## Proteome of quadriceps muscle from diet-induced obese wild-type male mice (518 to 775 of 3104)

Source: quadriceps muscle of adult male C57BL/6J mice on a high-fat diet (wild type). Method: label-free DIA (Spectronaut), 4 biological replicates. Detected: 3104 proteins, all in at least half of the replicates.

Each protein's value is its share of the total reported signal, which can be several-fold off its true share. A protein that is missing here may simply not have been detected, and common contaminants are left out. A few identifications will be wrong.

| rank | symbol | accession | description | amount (ppm) | detected in |
| --- | --- | --- | --- | --- | --- |
| 518 | Ran | P62827 | GTP-binding nuclear protein Ran | 73 | 4/4 |
| 519 | Atp1a1 | Q8VDN2 | Sodium/potassium-transporting ATPase subunit alpha-1 | 73 | 4/4 |
| 520 | Yars | A2A7S7 | Isoform of Q91WQ3, Tyrosine--tRNA ligase | 73 | 4/4 |
| 521 | Rps29 | P62274 | Small ribosomal subunit protein uS14 | 73 | 3/4 |
| 522 | Myo1d | Q5SYD0 | Unconventional myosin-Id | 73 | 4/4 |
| 523 | Dhrs4 | Q99LB2 | Dehydrogenase/reductase SDR family member 4 | 73 | 4/4 |
| 524 | Actn4 | P57780 | Alpha-actinin-4 | 73 | 4/4 |
| 525 | Ethe1 | Q9DCM0 | Persulfide dioxygenase ETHE1, mitochondrial | 73 | 4/4 |
| 526 | Casq2 | O09161 | Calsequestrin-2 | 73 | 4/4 |
| 527 | Col6a2 | Q02788 | Collagen alpha-2(VI) chain | 73 | 4/4 |
| 528 | Snta1 | Q61234 | Alpha-1-syntrophin | 72 | 4/4 |
| 529 | Nid1 | P10493 | Nidogen-1 | 72 | 4/4 |
| 530 | Mcpt4 | P21812 | Mast cell protease 4 | 72 | 4/4 |
| 531 | Rps19 | Q9CZX8 | Small ribosomal subunit protein eS19 | 72 | 4/4 |
| 532 | Hspb8 | Q9JK92 | Heat shock protein beta-8 | 72 | 4/4 |
| 533 | Erp44 | Q9D1Q6 | Endoplasmic reticulum resident protein 44 | 72 | 4/4 |
| 534 | Phpt1 | Q9DAK9 | 14 kDa phosphohistidine phosphatase | 71 | 4/4 |
| 535 | Psmd1 | Q3TXS7 | 26S proteasome non-ATPase regulatory subunit 1 | 71 | 4/4 |
| 536 | Actr3 | Q99JY9 | Actin-related protein 3 | 71 | 4/4 |
| 537 | Setd7 | Q8VHL1 | Histone-lysine N-methyltransferase SETD7 | 71 | 4/4 |
| 538 | Pdcd5 | P56812 | Programmed cell death protein 5 | 71 | 4/4 |
| 539 | Gart | Q64737 | Trifunctional purine biosynthetic protein adenosine-3 | 70 | 4/4 |
| 540 | Cyrib | Q921M7 | CYFIP-related Rac1 interactor B | 70 | 3/4 |
| 541 | Vcan | Q62059 | Versican core protein | 70 | 4/4 |
| 542 | Adprh | P54923 | ADP-ribosylhydrolase ARH1 | 70 | 4/4 |
| 543 | Nefm | A0A0R4J036 | Isoform of P08553, 160 kDa neurofilament protein | 70 | 4/4 |
| 544 | Sbk2 | P0C5K1 | Serine/threonine-protein kinase SBK2 | 69 | 4/4 |
| 545 | Pdpr | Q7TSQ8 | Pyruvate dehydrogenase phosphatase regulatory subunit, mitochondrial | 69 | 4/4 |
| 546 | Ahcy | P50247 | Adenosylhomocysteinase | 69 | 4/4 |
| 547 | Cdk5 | P49615 | Cyclin-dependent kinase 5 | 69 | 4/4 |
| 548 | Tuba3a | P05214 | Tubulin alpha-3 chain | 69 | 4/4 |
| 549 | Recql5 | Q8VID5 | ATP-dependent DNA helicase Q5 | 69 | 2/4 |
| 550 | Cavin1 | O54724 | Caveolae-associated protein 1 | 68 | 4/4 |
| 551 | Atp5mf | P56135 | ATP synthase F(0) complex subunit f, mitochondrial | 68 | 4/4 |
| 552 | Tomm20 | Q9DCC8 | Mitochondrial import receptor subunit TOM20 homolog | 68 | 3/4 |
| 553 | Klhl31 | Q8BWA5 | Kelch-like protein 31 | 68 | 4/4 |
| 554 | Septin2 | P42208 | Septin-2 | 67 | 4/4 |
| 555 | Pdk2 | Q9JK42 | [Pyruvate dehydrogenase (acetyl-transferring)] kinase isozyme 2, mitochondrial | 67 | 4/4 |
| 556 | Vcl | Q64727 | Vinculin | 67 | 4/4 |
| 557 | Ndufa2 | Q9CQ75 | NADH dehydrogenase [ubiquinone] 1 alpha subcomplex subunit 2 | 67 | 4/4 |
| 558 | Ociad2 | Q9D8W7 | OCIA domain-containing protein 2 | 67 | 4/4 |
| 559 | Cradd | O88843 | Death domain-containing protein CRADD | 66 | 4/4 |
| 560 | Hmgb1 | P63158 | High mobility group protein B1 | 66 | 4/4 |
| 561 | Acaca | Q5SWU9 | Acetyl-CoA carboxylase 1 | 66 | 4/4 |
| 562 | Acyp1 | P56376 | Acylphosphatase-1 | 66 | 4/4 |
| 563 | Mtnd5 | P03921 | NADH-ubiquinone oxidoreductase chain 5 | 66 | 4/4 |
| 564 | Tom1l2 | Q5SRX1 | TOM1-like protein 2 | 66 | 4/4 |
| 565 | Nptn | P97300 | Neuroplastin | 66 | 4/4 |
| 566 | Hadh | Q61425 | Hydroxyacyl-coenzyme A dehydrogenase, mitochondrial | 65 | 4/4 |
| 567 | Myh10 | Q5SV64 | Isoform of Q61879, Myosin-10 | 65 | 4/4 |
| 568 | Cav1 | P49817 | Caveolin-1 | 65 | 4/4 |
| 569 | Ephx2 | P34914 | Bifunctional epoxide hydrolase 2 | 64 | 4/4 |
| 570 | Hnrnpd | Q60668 | Heterogeneous nuclear ribonucleoprotein D0 | 64 | 4/4 |
| 571 | Stim1 | P70302 | Stromal interaction molecule 1 | 64 | 4/4 |
| 572 | Rnpep | Q8VCT3 | Aminopeptidase B | 64 | 4/4 |
| 573 | Cap2 | Q9CYT6 | Adenylyl cyclase-associated protein 2 | 64 | 4/4 |
| 574 | Aldh6a1 | Q9EQ20 | Methylmalonate-semialdehyde/malonate-semialdehyde dehydrogenase [acylating], mitochondrial | 64 | 4/4 |
| 575 | Slmap | Q3URD3 | Sarcolemmal membrane-associated protein | 64 | 4/4 |
| 576 | Acad10 | Q8K370 | Acyl-CoA dehydrogenase family member 10 | 64 | 4/4 |
| 577 | Pdia3 | P27773 | Protein disulfide-isomerase A3 | 63 | 4/4 |
| 578 | Gpd2 | Q64521 | Glycerol-3-phosphate dehydrogenase, mitochondrial | 63 | 4/4 |
| 579 | Rala | P63321 | Ras-related protein Ral-A | 63 | 4/4 |
| 580 | Ssr1 | Q9CY50 | Translocon-associated protein subunit alpha | 63 | 3/4 |
| 581 | Apoa4 | P06728 | Apolipoprotein A-IV | 63 | 4/4 |
| 582 | Atp8a1 | P70704 | Phospholipid-transporting ATPase IA | 63 | 3/4 |
| 583 | Acad12 | D3Z7X0 | Acyl-Coenzyme A dehydrogenase family, member 12 | 63 | 4/4 |
| 584 | Ndufb2 | Q9CPU2 | NADH dehydrogenase [ubiquinone] 1 beta subcomplex subunit 2, mitochondrial | 63 | 4/4 |
| 585 | Ufd1 | P70362 | Ubiquitin recognition factor in ER-associated degradation protein 1 | 63 | 4/4 |
| 586 | Igsf8 | A0A0R4J117 | Isoform of Q8R366, Immunoglobulin superfamily member 8 | 62 | 2/4 |
| 587 | Cnpy2 | Q9QXT0 | Protein canopy homolog 2 | 62 | 4/4 |
| 588 | Ndufb1 | P0DN34 | NADH dehydrogenase [ubiquinone] 1 beta subcomplex subunit 1 | 62 | 4/4 |
| 589 | Zfyve19 | Q9DAZ9 | Abscission/NoCut checkpoint regulator | 62 | 2/4 |
| 590 | Arpp19 | P56212 | cAMP-regulated phosphoprotein 19 | 62 | 4/4 |
| 591 | Lamb1 | P02469 | Laminin subunit beta-1 | 62 | 4/4 |
| 592 | Lamtor5 | Q9D1L9 | Ragulator complex protein LAMTOR5 | 62 | 4/4 |
| 593 | Psap | Q61207 | Prosaposin | 62 | 4/4 |
| 594 | Dynll1 | P63168 | Dynein light chain 1, cytoplasmic | 62 | 4/4 |
| 595 | Mpz | P27573 | Myelin protein P0 | 61 | 4/4 |
| 596 | Ftl1 | Q9CPX4 | Isoform of P29391, Ferritin | 61 | 4/4 |
| 597 | Smim11 | Q99J19 | Small integral membrane protein 11 | 61 | 4/4 |
| 598 | Speg | E9QQ25 | Isoform of Q62407, Striated muscle-specific serine/threonine-protein kinase | 61 | 4/4 |
| 599 | Arid1a | A2BH40 | AT-rich interactive domain-containing protein 1A | 61 | 2/4 |
| 600 | Vim | P20152 | Vimentin | 61 | 4/4 |
| 601 | Hbb-b2 | P02089 | Hemoglobin subunit beta-2 | 61 | 4/4 |
| 602 | Hibch | Q8QZS1 | 3-hydroxyisobutyryl-CoA hydrolase, mitochondrial | 61 | 4/4 |
| 603 | Mug1 | P28665 | Murinoglobulin-1 | 61 | 4/4 |
| 604 | Hpx | Q91X72 | Hemopexin | 60 | 4/4 |
| 605 | Lancl1 | O89112 | Glutathione S-transferase LANCL1 | 60 | 3/4 |
| 606 | Txnl1 | Q8CDN6 | Thioredoxin-like protein 1 | 60 | 4/4 |
| 607 | Psmb2 | Q9R1P3 | Proteasome subunit beta type-2 | 60 | 4/4 |
| 608 | Gpd1l | Q3ULJ0 | Glycerol-3-phosphate dehydrogenase 1-like protein | 60 | 4/4 |
| 609 | Btf3 | Q64152 | Transcription factor BTF3 | 60 | 4/4 |
| 610 | Tamalin | Q9JJA9 | General receptor for phosphoinositides 1-associated scaffold protein | 60 | 3/4 |
| 611 | Aarsd1 | Q3THG9 | Alanyl-tRNA editing protein Aarsd1 | 60 | 4/4 |
| 612 | Bzw2 | Q91VK1 | eIF5-mimic protein 1 | 60 | 3/4 |
| 613 | Rps15a | P62245 | Small ribosomal subunit protein uS8 | 60 | 4/4 |
| 614 | Apoa2 | P09813 | Apolipoprotein A-II | 60 | 4/4 |
| 615 | Ehbp1l1 | E9QP49 | Isoform of Q99MS7, EH domain-binding protein 1-like protein 1 | 60 | 4/4 |
| 616 | Rpn2 | Q9DBG6 | Dolichyl-diphosphooligosaccharide--protein glycosyltransferase subunit 2 | 60 | 4/4 |
| 617 | Coq10a | A0A1W2P7G5 | Isoform of E9Q3H6, Polyketide_cyc domain-containing protein | 59 | 4/4 |
| 618 | Rpl10a | A0A3B2WBL1 | Isoform of P53026, Ribosomal protein | 59 | 4/4 |
| 619 | Eif2s1 | Q6ZWX6 | Eukaryotic translation initiation factor 2 subunit 1 | 59 | 4/4 |
| 620 | RTRAF | Q9CQE8 | RNA transcription, translation and transport factor protein | 59 | 4/4 |
| 621 | Cse1l | Q9ERK4 | Exportin-2 | 59 | 4/4 |
| 622 | Rps7 | P62082 | Small ribosomal subunit protein eS7 | 59 | 4/4 |
| 623 | Gstm5 | P48774 | Glutathione S-transferase Mu 5 | 59 | 4/4 |
| 624 | Anxa5 | P48036 | Annexin A5 | 59 | 4/4 |
| 625 | Coq6 | Q8R1S0 | Ubiquinone biosynthesis monooxygenase COQ6, mitochondrial | 59 | 4/4 |
| 626 | Rap1a | P62835 | Ras-related protein Rap-1A | 59 | 4/4 |
| 627 | Rpl28 | P41105 | Large ribosomal subunit protein eL28 | 59 | 4/4 |
| 628 | Nrxn3 | Q6P9K9 | Neurexin-3 | 59 | 4/4 |
| 629 | Map4 | P27546 | Microtubule-associated protein 4 | 58 | 4/4 |
| 630 | Apobec2 | Q9WV35 | C->U-editing enzyme APOBEC-2 | 58 | 4/4 |
| 631 | Prps1 | Q9D7G0 | Ribose-phosphate pyrophosphokinase 1 | 58 | 4/4 |
| 632 | Nek7 | Q9ES74 | Serine/threonine-protein kinase Nek7 | 58 | 4/4 |
| 633 | Gsn | P13020 | Gelsolin | 58 | 4/4 |
| 634 | Ehd3 | Q9QXY6 | EH domain-containing protein 3 | 58 | 4/4 |
| 635 | Ppib | P24369 | Peptidyl-prolyl cis-trans isomerase B | 58 | 4/4 |
| 636 | Ces1d | Q8VCT4 | Carboxylesterase 1D | 57 | 4/4 |
| 637 | Glul | P15105 | Glutamine synthetase | 57 | 4/4 |
| 638 | Dido1 | Q8C9B9 | Death-inducer obliterator 1 | 57 | 4/4 |
| 639 | Map2k1 | P31938 | Dual specificity mitogen-activated protein kinase kinase 1 | 57 | 4/4 |
| 640 | Cacybp | Q9CXW3 | Calcyclin-binding protein | 57 | 4/4 |
| 641 | Arhgdia | Q99PT1 | Rho GDP-dissociation inhibitor 1 | 57 | 4/4 |
| 642 | Uchl3 | Q9JKB1 | Ubiquitin carboxyl-terminal hydrolase isozyme L3 | 57 | 4/4 |
| 643 | Fis1 | Q9CQ92 | Mitochondrial fission 1 protein | 57 | 4/4 |
| 644 | Serpinb6 | Q60854 | Serpin B6 | 57 | 4/4 |
| 645 | Otud6b | Q8K2H2 | Deubiquitinase OTUD6B | 57 | 4/4 |
| 646 | Acot13 | Q9CQR4 | Acyl-coenzyme A thioesterase 13 | 57 | 4/4 |
| 647 | Phb2 | O35129 | Prohibitin-2 | 57 | 4/4 |
| 648 | Ndufa6 | Q9CQZ5 | NADH dehydrogenase [ubiquinone] 1 alpha subcomplex subunit 6 | 57 | 4/4 |
| 649 | Mlec | Q6ZQI3 | Malectin | 56 | 4/4 |
| 650 | Rps8 | P62242 | Small ribosomal subunit protein eS8 | 56 | 4/4 |
| 651 | Tnxb | A0A5F8MPH8 | Tenascin XB | 56 | 4/4 |
| 652 | Gc | P21614 | Vitamin D-binding protein | 56 | 4/4 |
| 653 | Cox20 | Q9D7J4 | Cytochrome c oxidase assembly protein COX20, mitochondrial | 56 | 4/4 |
| 654 | Mri1 | Q9CQT1 | Methylthioribose-1-phosphate isomerase | 56 | 4/4 |
| 655 | Eif4e3 | Q9DBB5 | Eukaryotic translation initiation factor 4E type 3 | 56 | 4/4 |
| 656 | Prep | Q9QUR6 | Prolyl endopeptidase | 56 | 4/4 |
| 657 | Ttr | P07309 | Transthyretin | 56 | 4/4 |
| 658 | Ndufb11 | O09111 | NADH dehydrogenase [ubiquinone] 1 beta subcomplex subunit 11, mitochondrial | 55 | 4/4 |
| 659 | Taco1 | Q8K0Z7 | Translational activator of cytochrome c oxidase 1 | 55 | 4/4 |
| 660 | Cab39l | Q9DB16 | Calcium-binding protein 39-like | 55 | 4/4 |
| 661 | Prkca | Q4VA93 | Isoform of P20444, Protein kinase C | 55 | 4/4 |
| 662 | S100a10 | P08207 | Protein S100-A10 | 55 | 4/4 |
| 663 | Nit2 | Q9JHW2 | Omega-amidase NIT2 | 55 | 4/4 |
| 664 | Kpna4 | O35343 | Importin subunit alpha-3 | 55 | 4/4 |
| 665 | Sms | P97355 | Spermine synthase | 55 | 4/4 |
| 666 | Oxct1 | Q9D0K2 | Succinyl-CoA:3-ketoacid coenzyme A transferase 1, mitochondrial | 55 | 4/4 |
| 667 | Rps12 | P63323 | Small ribosomal subunit protein eS12 | 55 | 4/4 |
| 668 | Eif3l | Q8QZY1 | Eukaryotic translation initiation factor 3 subunit L | 54 | 4/4 |
| 669 | Pon2 | Q62086 | Serum paraoxonase/arylesterase 2 | 54 | 4/4 |
| 670 | Aifm1 | Q9Z0X1 | Apoptosis-inducing factor 1, mitochondrial | 54 | 4/4 |
| 671 | Eif1 | P48024 | Eukaryotic translation initiation factor 1 | 54 | 4/4 |
| 672 | Uqcc2 | Q9CQY6 | Ubiquinol-cytochrome c reductase complex assembly factor 2 | 54 | 4/4 |
| 673 | Psma7 | Q9Z2U0 | Proteasome subunit alpha type-7 | 54 | 4/4 |
| 674 | Gstm1 | P10649 | Glutathione S-transferase Mu 1 | 54 | 4/4 |
| 675 | Ahsa1 | Q8BK64 | Activator of 90 kDa heat shock protein ATPase homolog 1 | 54 | 4/4 |
| 676 | Cd36 | Q08857 | Platelet glycoprotein 4 | 54 | 4/4 |
| 677 | Tmem109 | Q3UBX0 | Voltage-gated monoatomic cation channel TMEM109 | 53 | 4/4 |
| 678 | Psmc4 | P54775 | 26S proteasome regulatory subunit 6B | 53 | 4/4 |
| 679 | Psmd12 | Q9D8W5 | 26S proteasome non-ATPase regulatory subunit 12 | 53 | 4/4 |
| 680 | Ccz1 | Q8C1Y8 | Vacuolar fusion protein CCZ1 homolog | 53 | 4/4 |
| 681 | Creg1 | O88668 | Protein CREG1 | 53 | 4/4 |
| 682 | Fbxo10 | Q7TQF2 | F-box only protein 10 | 53 | 4/4 |
| 683 | Rngtt | O55236 | mRNA-capping enzyme | 53 | 4/4 |
| 684 | Nqo2 | Q9JI75 | Ribosyldihydronicotinamide dehydrogenase [quinone] | 53 | 4/4 |
| 685 | Ivd | Q9JHI5 | Isovaleryl-CoA dehydrogenase, mitochondrial | 53 | 4/4 |
| 686 | Naxd | Q9CZ42 | ATP-dependent (S)-NAD(P)H-hydrate dehydratase | 53 | 4/4 |
| 687 | Sptbn1 | Q62261 | Spectrin beta chain, non-erythrocytic 1 | 53 | 4/4 |
| 688 | Psmc1 | P62192 | 26S proteasome regulatory subunit 4 | 53 | 4/4 |
| 689 | Lmcd1 | Q8VEE1 | LIM and cysteine-rich domains protein 1 | 52 | 4/4 |
| 690 | Cdc37 | Q61081 | Hsp90 co-chaperone Cdc37 | 52 | 4/4 |
| 691 | Capn3 | Q64691 | Calpain-3 | 52 | 4/4 |
| 692 | Usp14 | Q9JMA1 | Ubiquitin carboxyl-terminal hydrolase 14 | 52 | 4/4 |
| 693 | Rpl35 | Q6ZWV7 | Large ribosomal subunit protein uL29 | 52 | 4/4 |
| 694 | Itpa | Q9D892 | Inosine triphosphate pyrophosphatase | 52 | 4/4 |
| 695 | Vwa8 | Q8CC88 | von Willebrand factor A domain-containing protein 8 | 52 | 4/4 |
| 696 | Dync1h1 | Q9JHU4 | Cytoplasmic dynein 1 heavy chain 1 | 51 | 4/4 |
| 697 | Rpl23 | P62830 | Large ribosomal subunit protein uL14 | 51 | 4/4 |
| 698 | Psmd14 | O35593 | 26S proteasome non-ATPase regulatory subunit 14 | 51 | 4/4 |
| 699 | Kpnb1 | P70168 | Importin subunit beta-1 | 51 | 4/4 |
| 700 | Armt1 | A6H630 | Damage-control phosphatase ARMT1 | 51 | 4/4 |
| 701 | Dbt | P53395 | Lipoamide acyltransferase component of branched-chain alpha-keto acid dehydrogenase complex, mitochondrial | 51 | 4/4 |
| 702 | Rpl5 | P47962 | Large ribosomal subunit protein uL18 | 51 | 4/4 |
| 703 | Pacsin3 | Q99JB8 | Protein kinase C and casein kinase II substrate protein 3 | 51 | 4/4 |
| 704 | Gstt1 | Q64471 | Glutathione S-transferase theta-1 | 51 | 4/4 |
| 705 | Sirt2 | Q8VDQ8 | NAD-dependent protein deacetylase sirtuin-2 | 51 | 4/4 |
| 706 | Vcp | Q01853 | Transitional endoplasmic reticulum ATPase | 51 | 4/4 |
| 707 | Sdhc | Q9CZB0 | Succinate dehydrogenase cytochrome b560 subunit, mitochondrial | 51 | 4/4 |
| 708 | Lmnb2 | P21619 | Lamin-B2 | 51 | 4/4 |
| 709 | Dnm1 | P39053 | Dynamin-1 | 51 | 3/4 |
| 710 | H2az1/H2az2 | P0C0S6 | Histone H2A.Z | 51 | 4/4 |
| 711 | Dnpep | Q9Z2W0 | Aspartyl aminopeptidase | 50 | 4/4 |
| 712 | Pzp | Q61838 | Pregnancy zone protein | 50 | 4/4 |
| 713 | Mpi | Q924M7 | Mannose-6-phosphate isomerase | 50 | 4/4 |
| 714 | Capzb | P47757 | F-actin-capping protein subunit beta | 50 | 4/4 |
| 715 | Pafah1b2 | Q61206 | Platelet-activating factor acetylhydrolase IB subunit alpha2 | 50 | 4/4 |
| 716 | Eef1b | O70251 | Elongation factor 1-beta | 50 | 4/4 |
| 717 | Carnmt1 | Q80UY1 | Carnosine N-methyltransferase | 50 | 4/4 |
| 718 | Tufm | Q8BFR5 | Elongation factor Tu, mitochondrial | 49 | 4/4 |
| 719 | Lactb2 | Q99KR3 | Endoribonuclease LACTB2 | 49 | 4/4 |
| 720 | Plin4 | O88492 | Perilipin-4 | 49 | 4/4 |
| 721 | Mapkapk2 | P49138 | MAP kinase-activated protein kinase 2 | 49 | 4/4 |
| 722 | Lamc1 | P02468 | Laminin subunit gamma-1 | 49 | 4/4 |
| 723 | Psmc3 | O88685 | 26S proteasome regulatory subunit 6A | 49 | 4/4 |
| 724 | Nsun6 | Q7TS68 | tRNA (cytosine(72)-C(5))-methyltransferase NSUN6 | 49 | 4/4 |
| 725 | Pdhx | Q8BKZ9 | Pyruvate dehydrogenase protein X component, mitochondrial | 49 | 4/4 |
| 726 | Prune2 | Q52KR3 | Protein prune homolog 2 | 49 | 4/4 |
| 727 | Rpl17 | Q9CPR4 | Large ribosomal subunit protein uL22 | 49 | 4/4 |
| 728 | Rps20 | P60867 | Small ribosomal subunit protein uS10 | 49 | 4/4 |
| 729 | Lap3 | Q9CPY7 | Cytosol aminopeptidase | 49 | 4/4 |
| 730 | Slc25a20 | Q9Z2Z6 | Mitochondrial carnitine/acylcarnitine carrier protein | 49 | 4/4 |
| 731 | Anxa11 | P97384 | Annexin A11 | 48 | 4/4 |
| 732 | Usp15 | Q8R5H1 | Ubiquitin carboxyl-terminal hydrolase 15 | 48 | 4/4 |
| 733 | Ints6 | Q6PCM2 | Integrator complex subunit 6 | 48 | 2/4 |
| 734 | Slc16a3 | P57787 | Monocarboxylate transporter 4 | 48 | 4/4 |
| 735 | Rack1 | P68040 | Small ribosomal subunit protein RACK1 | 48 | 4/4 |
| 736 | Rpl27a | P14115 | Large ribosomal subunit protein uL15 | 48 | 4/4 |
| 737 | Deptor | Q570Y9 | DEP domain-containing mTOR-interacting protein | 48 | 3/4 |
| 738 | Oxsr1 | Q6P9R2 | Serine/threonine-protein kinase OSR1 | 47 | 4/4 |
| 739 | Rps6ka3 | P18654 | Ribosomal protein S6 kinase alpha-3 | 47 | 4/4 |
| 740 | Ube2v1 | Q9CZY3 | Ubiquitin-conjugating enzyme E2 variant 1 | 47 | 4/4 |
| 741 | Cct8 | P42932 | T-complex protein 1 subunit theta | 47 | 4/4 |
| 742 | Txndc5 | Q91W90 | Thioredoxin domain-containing protein 5 | 47 | 4/4 |
| 743 | Dcun1d1 | Q9QZ73 | DCN1-like protein 1 | 47 | 4/4 |
| 744 | Ipo7 | Q9EPL8 | Importin-7 | 47 | 4/4 |
| 745 | Plpbp | Q9Z2Y8 | Pyridoxal phosphate homeostasis protein | 47 | 4/4 |
| 746 | Acat2 | Q8CAY6 | Acetyl-CoA acetyltransferase, cytosolic | 47 | 4/4 |
| 747 | Ppp1r14c | Q8R4S0 | Protein phosphatase 1 regulatory subunit 14C | 46 | 4/4 |
| 748 | Atp1a3 | Q6PIC6 | Sodium/potassium-transporting ATPase subunit alpha-3 | 46 | 4/4 |
| 749 | Cltc | Q68FD5 | Clathrin heavy chain 1 | 46 | 4/4 |
| 750 | Pabpc1 | P29341 | Polyadenylate-binding protein 1 | 46 | 4/4 |
| 751 | Hibadh | Q99L13 | 3-hydroxyisobutyrate dehydrogenase, mitochondrial | 46 | 4/4 |
| 752 | Atl1 | Q8BH66 | Atlastin-1 | 46 | 2/4 |
| 753 | Rnh1 | Q91VI7 | Ribonuclease inhibitor | 45 | 4/4 |
| 754 | Hmbs | P22907 | Porphobilinogen deaminase | 45 | 4/4 |
| 755 | Cnbp | P53996 | CCHC-type zinc finger nucleic acid binding protein | 45 | 4/4 |
| 756 | Hspb2 | Q99PR8 | Heat shock protein beta-2 | 45 | 4/4 |
| 757 | Ppp2r2a | Q6P1F6 | Serine/threonine-protein phosphatase 2A 55 kDa regulatory subunit B alpha isoform | 45 | 4/4 |
| 758 | Lzic | Q8K3C3 | Protein LZIC | 45 | 3/4 |
| 759 | Acad9 | Q8JZN5 | Complex I assembly factor ACAD9, mitochondrial | 45 | 4/4 |
| 760 | Xpo1 | Q6P5F9 | Exportin-1 | 45 | 4/4 |
| 761 | Eif3k | Q9DBZ5 | Eukaryotic translation initiation factor 3 subunit K | 45 | 4/4 |
| 762 | Cryz | P47199 | Quinone oxidoreductase | 45 | 4/4 |
| 763 | Ddx1 | Q91VR5 | ATP-dependent RNA helicase DDX1 | 45 | 4/4 |
| 764 | Krt8 | P11679 | Keratin, type II cytoskeletal 8 | 45 | 3/4 |
| 765 | Atox1 | O08997 | Copper transport protein ATOX1 | 45 | 4/4 |
| 766 | Nudt9 | Q8BVU5 | ADP-ribose pyrophosphatase, mitochondrial | 44 | 4/4 |
| 767 | Oma1 | Q9D8H7 | Metalloendopeptidase OMA1, mitochondrial | 44 | 3/4 |
| 768 | Ppp1r3a | Q99MR9 | Protein phosphatase 1 regulatory subunit 3A | 44 | 4/4 |
| 769 | Chchd3 | Q9CRB9 | MICOS complex subunit Mic19 | 44 | 4/4 |
| 770 | Psmd3 | P14685 | 26S proteasome non-ATPase regulatory subunit 3 | 44 | 4/4 |
| 771 | Dctn6 | Q9WUB4 | Dynactin subunit 6 | 44 | 4/4 |
| 772 | Rab11b | P46638 | Ras-related protein Rab-11B | 44 | 4/4 |
| 773 | Dcun1d2 | Q8BZJ7 | DCN1-like protein 2 | 44 | 4/4 |
| 774 | Scp2 | P32020 | Sterol carrier protein 2 | 44 | 4/4 |
| 775 | Cdnf | Q8CC36 | Cerebral dopamine neurotrophic factor | 43 | 4/4 |